Lung proteome of Adh5-knockout versus wild-type mice 21 days after bleomycin

Adh5 encodes S-nitrosoglutathione reductase (GSNOR), which degrades S-nitrosoglutathione and thereby lowers protein S-nitrosylation. Adh5-knockout mice made by CRISPR deletion of exon 3, and wild-type littermates, were both given bleomycin to induce lung fibrosis. Whole lungs were compared 21 days later.

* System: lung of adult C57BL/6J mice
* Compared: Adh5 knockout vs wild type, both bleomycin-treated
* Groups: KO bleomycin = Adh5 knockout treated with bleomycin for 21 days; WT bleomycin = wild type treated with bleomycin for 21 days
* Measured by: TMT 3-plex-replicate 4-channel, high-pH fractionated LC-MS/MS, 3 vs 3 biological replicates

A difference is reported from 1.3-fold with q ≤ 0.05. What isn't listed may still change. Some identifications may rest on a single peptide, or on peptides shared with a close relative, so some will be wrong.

Of 6122 proteins tested, 18 were higher and 156 lower in “KO bleomycin” than in “WT bleomycin”.

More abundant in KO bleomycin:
* Zeb1  2.1x, 2/2 agree, q=0.01
* Utp15  1.8x, 2/2 agree, q=0.01
* Hpgd  1.7x, 3/3 agree, q=0.003
* Ear2  1.6x, 3/3 agree, q=0.004
* Cyp2j6  1.5x, 3/3 agree, q=0.004
* Ear1  1.5x, 2/2 agree, q=0.03
* Mid1ip1  1.5x, 3/3 agree, q=0.004
* Mpz  1.4x, 3/3 agree, q=0.007
* S100g  1.4x, 3/3 agree, q=0.007
* P03976 Ig kappa chain V-II region 17S29.1  1.4x, 3/3 agree, q=0.008
* Brcc3dc  1.4x, 3/3 agree, q=0.008
* Epx  1.4x, 3/3 agree, q=0.01
* Lamp3  1.4x, 3/3 agree, q=0.008
* Fgf1  1.4x, 3/3 agree, q=0.01
* Clic5  1.3x, 3/3 agree, q=0.01
* Tppp3  1.3x, 3/3 agree, q=0.01
* Cavin2  1.3x, 3/3 agree, q=0.01
* Akap5  1.3x, 3/3 agree, q=0.01

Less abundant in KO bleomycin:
* Scgb3a1  2.6x, 3/3 agree, q=0.004
* Serpina3b  2.5x, 3/3 agree, q=0.002
* P03987 Ig gamma-3 chain C region  2.5x, 3/3 agree, q=0.002
* Adh5  2.5x, 3/3 agree, q=0.02
* Mt2  2.5x, 3/3 agree, q=0.002
* Slc6a9  2.4x, 3/3 agree, q=0.003
* Spp1  2.3x, 3/3 agree, q=0.002
* Nnt  2.3x, 3/3 agree, q=0.002
* Mt1  2.3x, 3/3 agree, q=0.006
* F12  2.2x, 3/3 agree, q=0.002
* Fbln2  2.2x, 3/3 agree, q=0.003
* Ces1c  2.1x, 3/3 agree, q=0.002
* P04945 Ig kappa chain V-VI region NQ2-6.1  2.1x, 2/2 agree, q=0.006
* Hpx  2.1x, 3/3 agree, q=0.002
* Ripor2  2.1x, 3/3 agree, q=0.05
* Dtx3l  2.1x, 3/3 agree, q=0.004
* Alb  2.1x, 3/3 agree, q=0.002
* Tf  2.1x, 3/3 agree, q=0.002
* Fetub  2.1x, 3/3 agree, q=0.002
* Serpina3n  2x, 3/3 agree, q=0.002
* P01725 Ig lambda-1 chain V region S178  2x, 3/3 agree, q=0.002
* Apoa4  2x, 3/3 agree, q=0.002
* Ahsg  2x, 3/3 agree, q=0.005
* Cpb2  2x, 2/2 agree, q=0.007
* Serpina7  1.9x, 2/2 agree, q=0.01
* Azgp1  1.9x, 3/3 agree, q=0.002
* Kng1  1.9x, 3/3 agree, q=0.002
* P01864 Ig gamma-2A chain C region secreted form  1.9x, 3/3 agree, q=0.002
* Serpina1e  1.9x, 3/3 agree, q=0.03
* Apoh  1.9x, 3/3 agree, q=0.002
* Serpina1b  1.9x, 3/3 agree, q=0.002
* Gc  1.9x, 3/3 agree, q=0.002
* P01631 Ig kappa chain V-II region 26-10  1.9x, 3/3 agree, q=0.002
* Cfi  1.8x, 3/3 agree, q=0.002
* Hrg  1.8x, 3/3 agree, q=0.002
* Agt  1.8x, 3/3 agree, q=0.002
* Orm1  1.8x, 3/3 agree, q=0.009
* Igkc  1.8x, 3/3 agree, q=0.002
* Cfb  1.8x, 3/3 agree, q=0.002
* Selenop  1.8x, 3/3 agree, q=0.02
* Cd5l  1.7x, 3/3 agree, q=0.003
* Serpina1a  1.7x, 3/3 agree, q=0.01
* P01786 Ig heavy chain V region MOPC 47A  1.7x, 3/3 agree, q=0.04
* C8a  1.7x, 3/3 agree, q=0.003
* Arrdc2  1.7x, 3/3 agree, q=0.003
* Inhca  1.7x, 3/3 agree, q=0.003
* Serpina1d  1.7x, 3/3 agree, q=0.004
* Plg  1.7x, 3/3 agree, q=0.003
* Afm  1.7x, 3/3 agree, q=0.003
* Arg1  1.7x, 3/3 agree, q=0.02
* Ambp  1.7x, 3/3 agree, q=0.003
* Actn3  1.7x, 3/3 agree, q=0.004
* Ighm  1.7x, 3/3 agree, q=0.003
* Ovch2  1.7x, 2/2 agree, q=0.01
* Serping1  1.7x, 3/3 agree, q=0.003
* Cp  1.7x, 3/3 agree, q=0.003
* Chil4  1.7x, 3/3 agree, q=0.02
* Vtn  1.7x, 3/3 agree, q=0.003
* C8b  1.7x, 3/3 agree, q=0.004
* Bltp1  1.6x, 3/3 agree, q=0.02
* Tnc  1.6x, 3/3 agree, q=0.003
* Ttr  1.6x, 3/3 agree, q=0.004
* Cfh  1.6x, 3/3 agree, q=0.004
* Fn1  1.6x, 3/3 agree, q=0.004
* Serpinf2  1.6x, 3/3 agree, q=0.004
* Itih4  1.6x, 3/3 agree, q=0.004
* Nppa  1.6x, 3/3 agree, q=0.004
* Hp  1.6x, 3/3 agree, q=0.004
* Myl4  1.6x, 3/3 agree, q=0.004
* Clu  1.6x, 3/3 agree, q=0.004
* Cfp  1.6x, 3/3 agree, q=0.004
* Bpifa1  1.6x, 3/3 agree, q=0.01
* P01801 Ig heavy chain V-III region J606  1.6x, 3/3 agree, q=0.005
* Itih2  1.6x, 3/3 agree, q=0.004
* Serpina6  1.6x, 3/3 agree, q=0.004
* Mup3  1.6x, 2/2 agree, q=0.02
* Serpina3m  1.6x, 3/3 agree, q=0.004
* Klkb1  1.6x, 3/3 agree, q=0.008
* Rbp4  1.5x, 3/3 agree, q=0.004
* Egfr  1.5x, 3/3 agree, q=0.004
* Serpina3k  1.5x, 3/3 agree, q=0.005
* Ighg2b  1.5x, 3/3 agree, q=0.004
* Srl  1.5x, 3/3 agree, q=0.004
* Bpifb1  1.5x, 3/3 agree, q=0.01
* Jchain  1.5x, 3/3 agree, q=0.004
* C9  1.5x, 3/3 agree, q=0.004
* C5  1.5x, 3/3 agree, q=0.004
* C3  1.5x, 3/3 agree, q=0.004
* Cthrc1  1.5x, 3/3 agree, q=0.005
* S100a4  1.5x, 3/3 agree, q=0.01
* Ankrd34b  1.5x, 2/2 agree, q=0.02
* P06330 Ig heavy chain V region AC38 205.12  1.5x, 3/3 agree, q=0.005
* Apod  1.5x, 3/3 agree, q=0.005
* Sult1d1  1.5x, 3/3 agree, q=0.007
* Apoa1  1.5x, 3/3 agree, q=0.005
* P18528 Ig heavy chain V region 6.96  1.5x, 3/3 agree, q=0.01
* Znf687  1.5x, 2/2 agree, q=0.02
* Myl7  1.5x, 3/3 agree, q=0.006
* Myh6  1.5x, 3/3 agree, q=0.006
* Csrp3  1.4x, 3/3 agree, q=0.006
* Slc2a4  1.4x, 2/2 agree, q=0.02
* Qsox1  1.4x, 3/3 agree, q=0.006
* Rnaseh2b  1.4x, 2/2 agree, q=0.04
* Parp9  1.4x, 3/3 agree, q=0.01
* P01660 Ig kappa chain V-III region PC 3741/TEPC 111  1.4x, 3/3 agree, q=0.02
* Ighg1  1.4x, 3/3 agree, q=0.006
* Cfd  1.4x, 3/3 agree, q=0.05
* Cpxm1  1.4x, 3/3 agree, q=0.02
* Tnnc1  1.4x, 3/3 agree, q=0.007
* Retnla  1.4x, 3/3 agree, q=0.008
* Tgfbi  1.4x, 3/3 agree, q=0.006
* Mdk  1.4x, 3/3 agree, q=0.007
* Ifnar2  1.4x, 2/2 agree, q=0.02
* Loxl2  1.4x, 3/3 agree, q=0.008
* Pgam2  1.4x, 3/3 agree, q=0.007
* Glod5  1.4x, 3/3 agree, q=0.007
* H2-Q10  1.4x, 3/3 agree, q=0.007
* Gpx3  1.4x, 3/3 agree, q=0.007
* Apoe  1.4x, 3/3 agree, q=0.008
* Crtap  1.4x, 3/3 agree, q=0.008
* Itih1  1.4x, 3/3 agree, q=0.009
* Thbs4  1.4x, 3/3 agree, q=0.01
* F13b  1.4x, 2/2 agree, q=0.03
* F2  1.4x, 3/3 agree, q=0.009
* Fabp3  1.4x, 3/3 agree, q=0.009
* Pzp  1.4x, 3/3 agree, q=0.009
* Kmt2b  1.4x, 3/3 agree, q=0.02
* Apoc1  1.4x, 3/3 agree, q=0.01
* P01638 Ig kappa chain V-V region L6  1.4x, 2/2 agree, q=0.03
* F13a1  1.4x, 3/3 agree, q=0.01
* Aebp1  1.3x, 3/3 agree, q=0.01
* Serpind1  1.3x, 3/3 agree, q=0.01
* Col1a2  1.3x, 3/3 agree, q=0.01
* Mmtag2  1.3x, 2/2 agree, q=0.03
* Ackr3  1.3x, 2/2 agree, q=0.03
* Serpine2  1.3x, 3/3 agree, q=0.01
* Bmal2  1.3x, 2/2 agree, q=0.03
* Fkbp10  1.3x, 3/3 agree, q=0.01
* Il1rap  1.3x, 3/3 agree, q=0.01
* Ces1  1.3x, 3/3 agree, q=0.02
* Fmod  1.3x, 3/3 agree, q=0.02
* Mug1  1.3x, 3/3 agree, q=0.01
* Eno3  1.3x, 3/3 agree, q=0.01
* Mb  1.3x, 3/3 agree, q=0.01
* Adamtsl4  1.3x, 3/3 agree, q=0.02
* Mmp2  1.3x, 3/3 agree, q=0.01
* Tnnt2  1.3x, 3/3 agree, q=0.01
* Fhl2  1.3x, 3/3 agree, q=0.01
* Cpn2  1.3x, 3/3 agree, q=0.02
* Tnni3  1.3x, 3/3 agree, q=0.01
* Igkv12-41  1.3x, 2/2 agree, q=0.04
* Pdf  1.3x, 3/3 agree, q=0.01
* Serpinf1  1.3x, 3/3 agree, q=0.01
* Cpn1  1.3x, 2/2 agree, q=0.04
* Ldb3  1.3x, 3/3 agree, q=0.01
* Sult1a1  1.3x, 3/3 agree, q=0.01

Adh5 itself is lower in the knockout, although it is still detected, as is common with the ratio compression of isobaric tags. Many proteins that bleomycin raises are lower in the knockout lungs: acute-phase serpins, metallothioneins, osteopontin, fibulin-2, and plasma proteins such as albumin and transferrin. This fits a milder injury. Eosinophil proteins (Ear1, Ear2, eosinophil peroxidase) are somewhat higher in the knockout.